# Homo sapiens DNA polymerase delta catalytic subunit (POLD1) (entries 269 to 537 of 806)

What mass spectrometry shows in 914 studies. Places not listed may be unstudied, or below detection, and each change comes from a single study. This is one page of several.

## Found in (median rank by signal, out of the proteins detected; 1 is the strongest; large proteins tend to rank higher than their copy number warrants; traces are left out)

SUP-T1 cells  no. 1200 of 2700 (2 studies, 840 to 1500)
urothelial cells  no. 2000 of 7500 (1 study)
EA.hy926 cells  no. 2000 of 7900 (2 studies, 1800 to 2200)
BT-20 cells  no. 2000 of 8100 (1 study)
Caco-2 cells (Homo sapiens with Severe acute respiratory syndrome coronavirus 2)  no. 1600 of 5100 (4 studies, 1300 to 1700)
colon goblet cells  no. 1900 of 6800 (1 study)
A549 cells (Homo sapiens with Severe acute respiratory syndrome coronavirus 2)  no. 1500 of 4500 (3 studies, 1500 to 1800)
urothelial cells (Homo sapiens with BK polyomavirus)  no. 2000 of 7500 (1 study)
iPSC-derived cardiomyocytes  no. 1800 of 6500 (3 studies, 1100 to 4000)
NCH82 cells  no. 1200 of 2600 (1 study)
renal proximal tubular epithelial cells (Homo sapiens with BK polyomavirus)  no. 2000 of 7500 (1 study)
HaCaT cells  no. 1900 of 7100 (4 studies, 1300 to 2400)
peripheral blood leukemia cells  no. 1700 of 5600 (3 studies, 1400 to 1800)
NB4 cells  no. 1600 of 4900 (2 studies, 1000 to 2200)
Hep3B2.1-7 cells  no. 1900 of 6600 (1 study)
mobilized peripheral blood CD34+ cells  no. 2100 of 8300 (1 study)
Hs 578T cells  no. 1700 of 5500 (1 study)
Capan-2 cells  no. 1600 of 4900 (1 study)
MIA PaCa-2 cells  no. 1800 of 6100 (8 studies, middle half 1200 to 2100)
renal proximal tubular epithelial cells  no. 2000 of 7500 (1 study)
Caco-2 cells  no. 1800 of 5700 (4 studies, 1700 to 2700)
LOUCY cells  no. 1400 of 3600 (1 study)
SCC61 cells  no. 1400 of 3300 (1 study)
induced regulatory T cells  no. 1400 of 3500 (1 study)
AML blasts  no. 1800 of 5800 (2 studies, 1600 to 2000)
gastric cancer cell lines  no. 2100 of 7500 (1 study)
A-498 cells  no. 2100 of 7400 (1 study)
pelvis  no. 1800 of 5400 (1 study)
T-REx-293 cells  no. 2000 of 7100 (2 studies, 1800 to 2200)
HCT-15 cells  no. 1800 of 5900 (2 studies, 550 to 3100)
TIG-3 cells  no. 2000 of 6700 (1 study)
luminal progenitor cells  no. 1800 of 5800 (1 study)
enteroids  no. 1900 of 6300 (1 study)
OV81.2 cells  no. 2100 of 7200 (1 study)
SK-MEL-239 cells  no. 1700 of 4700 (1 study)
CaOV3 cells  no. 1700 of 5000 (1 study)
AGS cells  no. 1800 of 5300 (3 studies, 1500 to 1800)
oral squamous cell carcinoma  no. 1700 of 4600 (1 study)
HCT116 cells  no. 1900 of 5800 (27 studies, middle half 1300 to 2200)
AML cells  no. 1900 of 5800 (4 studies, 500 to 3100)
BT-474 cells  no. 1900 of 5800 (4 studies, 840 to 2200)
VL-17A cells  no. 1900 of 6100 (1 study)
DLD-1 cells  no. 1600 of 4200 (8 studies, middle half 1300 to 1800)
skull  no. 1600 of 4200 (2 studies, 1000 to 2200)
induced neurons  no. 2000 of 6400 (5 studies, 720 to 4300)
fibroblasts (Homo sapiens with Murine respirovirus)  no. 2100 of 7300 (1 study)
BE(2)-C cells  no. 2100 of 7400 (1 study)
MCF-7 cells  no. 1800 of 5400 (25 studies, middle half 1400 to 2100)
iPSC-derived neural cells  no. 2300 of 8300 (1 study)
KM12SM cells  no. 2100 of 6700 (1 study)
HK-2 cells (Homo sapiens with Severe acute respiratory syndrome coronavirus 2)  no. 1700 of 4300 (1 study)
H4 cells  no. 1800 of 5100 (1 study)
TT cells  no. 2300 of 8100 (1 study)
pancreas  no. 2000 of 6200 (1 study)
HSB-2 cells  no. 1500 of 3300 (1 study)
keratinocytes  no. 1600 of 4200 (3 studies, 380 to 2900)
tumor  no. 2000 of 6200 (1 study)
BxPC-3 cells  no. 1200 of 2400 (1 study)
tumor pericytes  no. 1900 of 5600 (1 study)
jejunal enteroids  no. 2100 of 6700 (1 study)
ERα-CALUX cells  no. 1800 of 4700 (1 study)
Expi293F cells  no. 1500 of 3400 (1 study)
pancreatic cancer cells  no. 2000 of 6300 (3 studies, 1900 to 2600)
THP-1 macrophages  no. 1900 of 5500 (5 studies, 1300 to 3100)
SH-SY5Y cells  no. 2300 of 7500 (11 studies, middle half 1500 to 2800)
fibroblasts  no. 2200 of 7300 (3 studies, 2100 to 2400)
451Lu cells  no. 1600 of 4000 (1 study)
diffuse intrinsic pontine glioma cells  no. 1300 of 2600 (1 study)
OVCAR-8 cells  no. 2100 of 6300 (2 studies, 1400 to 2700)
foreskin fibroblasts  no. 2200 of 7200 (1 study)
lung adenocarcinoma cells  no. 2200 of 7100 (2 studies, 510 to 3900)
dermal microvascular endothelial cells  no. 2100 of 6700 (2 studies, 1400 to 2900)
bone marrow plasma cells  no. 2000 of 5900 (1 study)
WPMY-1 cells  no. 1500 of 3100 (1 study)
patient-derived tumoroids  no. 2200 of 6600 (1 study)
breast  no. 2000 of 5900 (1 study)
AC16 cells  no. 2200 of 6500 (2 studies, 1800 to 2500)
leukemic stem/progenitor cells  no. 2400 of 7800 (1 study)
seminal vesicle  no. 1100 of 1800 (1 study)
HMC3 cells  no. 2400 of 8100 (2 studies, 1100 to 3800)
OE33 cells  no. 1800 of 4600 (2 studies, 1400 to 2300)
ES-2 cells  no. 1900 of 4800 (1 study)
cerebral organoids  no. 2100 of 6100 (7 studies, 1500 to 3500)
triple-negative breast cancer cells  no. 1300 of 2300 (1 study)
DKFZ-BT66 cells  no. 2100 of 5700 (1 study)
skull bone marrow  no. 1800 of 4300 (1 study)
K029A cells  no. 2200 of 6600 (1 study)
UPMM3 cells  no. 1500 of 3200 (1 study)
peripheral blood leukocytes  no. 1700 of 4100 (1 study)
CHLA-266 cells  no. 1400 of 2700 (1 study)
HT-1080 cells  no. 2200 of 6600 (4 studies, 1200 to 3300)
testis  no. 2100 of 5700 (1 study)
Huh7 cells (Homo sapiens with Severe acute respiratory syndrome coronavirus 2)  no. 2100 of 5900 (2 studies, 1800 to 2400)
KM12C cells  no. 2300 of 6800 (1 study)
SeAx cells  no. 1600 of 3500 (1 study)
HD-MB03 cells  no. 1800 of 4300 (2 studies, 1500 to 2200)
pancreatic stellate cells  no. 1800 of 4200 (1 study)
teratoma  no. 1600 of 3400 (1 study)
vertebra  no. 2100 of 5700 (1 study)
PC-3 and PC-3M cells  no. 1400 of 2600 (1 study)
DKFZ-BT40 cells  no. 2100 of 5600 (1 study)
HPAF-II cells  no. 2000 of 4900 (1 study)
pelvis bone marrow  no. 2100 of 5500 (1 study)
2102Ep cells  no. 1600 of 3200 (1 study)
SKOV3-IP1 cells  no. 2300 of 6300 (1 study)
MCF7 and T47D cells  no. 2500 of 7400 (1 study)
metastatic pancreatic ductal adenocarcinoma tumor  no. 2400 of 7000 (1 study)
HPAC cells  no. 1900 of 4300 (2 studies, 1500 to 2300)
MRC-5 cells  no. 1700 of 3500 (1 study)
SK-N-BE(2) cells  no. 2300 of 6600 (2 studies, 2100 to 2600)
placenta  no. 1500 of 2500 (1 study)
iPSC-derived cardiomyocyte differentiation culture  no. 1900 of 4400 (1 study)
U-87 MG cells  no. 2600 of 7900 (2 studies)
iPSC-derived neurons  no. 2500 of 7500 (4 studies, 860 to 4900)
intestine  no. 1500 of 2600 (1 study)
mammary epithelial and breast cancer cell lines  no. 1900 of 4300 (1 study)
HEK293T cells (Homo sapiens with Severe acute respiratory syndrome coronavirus 2)  no. 2100 of 5200 (1 study)
A1847 cells  no. 1900 of 4400 (1 study)
colorectal cancer organoids  no. 2300 of 6300 (2 studies, 2200 to 2400)
OMM2.5 cells  no. 1700 of 3400 (1 study)
low-density neutrophils  no. 1700 of 3200 (1 study)
SEM cells  no. 2700 of 8100 (1 study)
iPSC-derived macrophages  no. 2200 of 5300 (3 studies, 1700 to 2700)
hTERT-BJ-5ta fibroblasts  no. 1400 of 2300 (1 study)
RERF-LC-KJ cells  no. 1700 of 3300 (1 study)
ovarian tumor  no. 2600 of 7300 (3 studies, 1200 to 4400)
RPTEC/TERT1 cells  no. 1700 of 3300 (2 studies, 1600 to 1800)
U251 cells  no. 2200 of 5400 (3 studies, 1600 to 2200)
cancer-associated fibroblasts  no. 2500 of 6700 (2 studies, 1300 to 3600)
OMM2.3 cells  no. 1700 of 3300 (1 study)
Ishikawa cells  no. 2200 of 5400 (2 studies, 1700 to 2700)
HSMM-C3 cells  no. 2000 of 4100 (1 study)
iPSC-derived astrocytes (Homo sapiens with JC polyomavirus)  no. 2700 of 7600 (1 study)
SNU-387 cells  no. 2400 of 6300 (2 studies, 2300 to 2600)
MDA-MB-435 cells  no. 1400 of 2000 (1 study)
JHOC-5 cells  no. 2500 of 6900 (2 studies, 1900 to 3200)
WM239A cells  no. 2600 of 7200 (1 study)
PL45 cells  no. 1500 of 2500 (1 study)
SK-N-BE(2) cells (Homo sapiens with Human alphaherpesvirus 3)  no. 2300 of 5600 (1 study)
pancreatic duct-like organoids  no. 2200 of 5200 (2 studies)
N/TERT keratinocytes  no. 2100 of 4700 (1 study)
colon cancer cells  no. 2400 of 6100 (1 study)
fibroblasts (Homo sapiens with human cytomegalovirus)  no. 2500 of 6600 (1 study)
UMRC-2 cells  no. 1500 of 2400 (1 study)
low-grade serous ovarian carcinoma cell lines  no. 2300 of 5500 (1 study)
podocytes  no. 1700 of 2900 (1 study)
dermal fibroblasts  no. 2500 of 6100 (4 studies, 1600 to 3200)
SK-OV-3 cells  no. 2200 of 4900 (2 studies, 2100 to 2300)
OVCAR-3 cells  no. 3000 of 8700 (2 studies, 2600 to 3400)
Huh7 xenograft tumor (Homo sapiens with Mus musculus)  no. 2100 of 4400 (1 study)
AsPC-1 cells  no. 2400 of 5300 (2 studies, 1600 to 3100)
GAMG cells  no. 2700 of 7000 (2 studies, 2400 to 3000)
HPNE cells  no. 2300 of 4900 (1 study)
Panc 10.05 cells  no. 2400 of 5500 (1 study)
HMEC-1 cells  no. 1900 of 3300 (1 study)
urothelial tumoroids  no. 2000 of 3800 (1 study)
HFFF-TERT fibroblasts (Homo sapiens with Human betaherpesvirus 5)  no. 2700 of 7000 (2 studies, 2700 to 2800)
SiHa cells (Homo sapiens with Human papillomavirus type 16)  no. 2100 of 3900 (1 study)
skin fibroblasts  no. 2600 of 6500 (2 studies, 1600 to 3700)
A375R cells  no. 2500 of 5600 (1 study)
brainstem organoids  no. 1800 of 3000 (1 study)
HBEC3-KT cells  no. 2200 of 4600 (1 study)
hematopoietic stem cells  no. 1900 of 3500 (1 study)
A431/CCKBR cells  no. 2000 of 3500 (1 study)
UPMD2 cells  no. 1900 of 3200 (1 study)
MEG-01 cells  no. 2800 of 7300 (2 studies, 2200 to 3500)
HepG2 cells  no. 2700 of 6400 (18 studies, middle half 860 to 3000)
OVSAHO cells  no. 2400 of 5000 (1 study)
SW48 cells  no. 2000 of 3400 (1 study)
melanoma  no. 2700 of 6100 (2 studies, 2200 to 3100)
esophagus  no. 2600 of 5900 (2 studies, 1400 to 3800)
frontal lobe  no. 1900 of 3000 (1 study)
AC16 cells (Homo sapiens with Severe acute respiratory syndrome coronavirus 2)  no. 2300 of 4400 (1 study)
glioblastoma stem cells  no. 2000 of 3400 (1 study)
iPSC-derived cardioids  no. 2300 of 4600 (1 study)
JSQ-3 cells  no. 2000 of 3300 (1 study)
HFFF2 cells (Homo sapiens with Human betaherpesvirus 5)  no. 2900 of 6800 (1 study)
iPSC-derived microglia  no. 2900 of 6700 (2 studies, 2100 to 3600)
mesenchymal stem cells  no. 2900 of 6900 (2 studies)
SQ20B cells  no. 2000 of 3200 (1 study)
C-28/I2 cells  no. 2200 of 3800 (1 study)
hCMEC/D3 cells  no. 2600 of 5500 (2 studies, 1500 to 3700)
KURAMOCHI cells  no. 2500 of 5100 (1 study)
articular chondrocytes  no. 3000 of 7200 (1 study)
liver sinusoidal endothelial cells  no. 2900 of 6800 (1 study)
MUTZ-3 cells  no. 2300 of 4200 (1 study)
epithelial cells  no. 1900 of 2900 (1 study)
3D bone model  no. 2100 of 3300 (1 study)
UPMM2 cells  no. 2000 of 3000 (1 study)
SK-N-BE(2)-C cells  no. 2500 of 4700 (1 study)
NBL-S cells  no. 2300 of 3900 (1 study)
double-positive cells  no. 2800 of 5800 (1 study)
osteoblasts  no. 3100 of 7100 (1 study)
IMR-90 cells  no. 3200 of 7500 (1 study)
LS174T cells  no. 2500 of 4700 (2 studies, 2100 to 2900)
pericytes (Homo sapiens with Human immunodeficiency virus 1 with Severe acute respiratory syndrome coronavirus 2)  no. 3000 of 6500 (1 study)
pancreatic tumor epithelium  no. 2100 of 3200 (1 study)
pericytes  no. 3000 of 6500 (1 study)
NIH:OVCAR-3 cells  no. 2600 of 4900 (1 study)
peripheral blood mononuclear cells  no. 2900 of 5900 (3 studies, 1900 to 3600)
N/TERT-1 keratinocytes  no. 3100 of 6900 (1 study)
pericytes (Homo sapiens with Severe acute respiratory syndrome coronavirus 2)  no. 3000 of 6500 (1 study)
mesangial cells  no. 3100 of 6800 (1 study)
ARPE-19 cells  no. 3100 of 6600 (2 studies, 2900 to 3300)
tonsil  no. 2700 of 5000 (1 study)
head and neck squamous cell carcinoma tumor  no. 3700 of 9200 (1 study)
H4 neuroglioma cells  no. 2300 of 3500 (1 study)
Panc-1 cells  no. 3100 of 6600 (5 studies, 3000 to 3500)
blood neutrophils  no. 2700 of 5000 (1 study)
pleura  no. 2900 of 5500 (1 study)
breast tumor  no. 2700 of 4700 (4 studies, 1600 to 3200)
placenta barrier model  no. 3300 of 7000 (1 study)
Caki-1 cells  no. 2300 of 3400 (1 study)
A549-ACE2 cells (Homo sapiens with Severe acute respiratory syndrome-related coronavirus)  no. 3000 of 5700 (1 study)
brain endothelial cells  no. 3700 of 8500 (1 study)
HUVEC  no. 3500 of 7500 (4 studies, 2700 to 4300)
OKF6/TERT1 cells  no. 2600 of 4100 (1 study)
kidney tubular epithelial cells  no. 3800 of 9200 (1 study)
ACHN cells  no. 2300 of 3400 (1 study)
MFM223 and MDA-MB-231 cells  no. 3400 of 6900 (1 study)
exocrine pancreas  no. 3300 of 6700 (1 study)
HFF-1 cells (Homo sapiens with Human betaherpesvirus 5)  no. 2900 of 5100 (1 study)
cortical organoids  no. 2400 of 3400 (1 study)
iPSC-derived myoblasts  no. 3100 of 5700 (1 study)
HepAD38 cells  no. 2700 of 4400 (1 study)
cardiac organoids  no. 2900 of 5000 (2 studies, 2200 to 3600)
skin tumor  no. 3300 of 6500 (1 study)
HCC1937 cells  no. 2700 of 4100 (1 study)
143B cells  no. 2800 of 4500 (1 study)
HFF-1 cells  no. 3600 of 7200 (2 studies, 3000 to 4200)
jejunal mucosa  no. 3500 of 6400 (1 study)
bone marrow mesenchymal stromal cells  no. 3400 of 5800 (1 study)
neurons  no. 3300 of 5800 (1 study)
intestinal epithelial cell monolayers  no. 3300 of 5500 (1 study)
cholangiocytes  no. 3800 of 7500 (1 study)
colorectal adenoma  no. 3200 of 5200 (2 studies, 3100 to 3200)
AMO-1 cells  no. 3200 of 5300 (1 study)
pluripotent stem cell-derived neurons  no. 2800 of 4100 (1 study)
aortic endothelial cells  no. 4200 of 8600 (1 study)
RCC4 cells  no. 3600 of 6300 (1 study)
OV231 cells  no. 3800 of 7200 (1 study)
PEO1 cells  no. 3600 of 6300 (1 study)
naive T cells  no. 3300 of 5400 (1 study)
adrenal gland  no. 3600 of 6300 (3 studies, 1400 to 4900)
kidney endothelial cells  no. 4200 of 8500 (1 study)
lung tumor  no. 3500 of 5900 (2 studies, 3200 to 3900)
pancreatic neuroendocrine neoplasm  no. 3900 of 7000 (1 study)
RPE-1 cells  no. 3200 of 4600 (1 study)
lung endothelial cells  no. 4400 of 8500 (1 study)
pancreatic tumor  no. 4300 of 8200 (2 studies, 3600 to 5000)
pancreatic islets  no. 4100 of 6900 (1 study)
germinal vesicle oocytes  no. 3800 of 6000 (1 study)
2-cell embryo  no. 3900 of 6100 (1 study)
iPSC-derived retinal pigment epithelium  no. 4400 of 7600 (1 study)
monocyte-derived macrophages  no. 4000 of 6300 (2 studies, 3700 to 4300)
midbrain organoids  no. 4000 of 6300 (1 study)
HFFF2 cells  no. 4200 of 6700 (1 study)
skin organoid epidermis  no. 4400 of 7100 (1 study)
retinal pigment epithelium  no. 4500 of 7100 (1 study)
valve interstitial cells  no. 4700 of 7600 (1 study)
synovial membrane  no. 4600 of 7000 (1 study)
iPSC-derived endothelial cells  no. 4600 of 6700 (1 study)
liver endothelial cells  no. 5300 of 8400 (1 study)
cardiac endothelial cells  no. 5400 of 8400 (1 study)
blood outgrowth endothelial cells  no. 5700 of 8300 (1 study)

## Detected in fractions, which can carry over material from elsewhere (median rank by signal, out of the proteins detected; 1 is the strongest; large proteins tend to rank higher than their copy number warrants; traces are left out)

foreskin fibroblasts, cytoplasm  no. 330 of 5900 (1 study)
BLaER1 cells, chromatin  no. 350 of 4800 (1 study)
U2OS cells, nucleus  no. 290 of 3100 (1 study)
K562 cells, NP-40-soluble fraction  no. 420 of 5400 (1 study)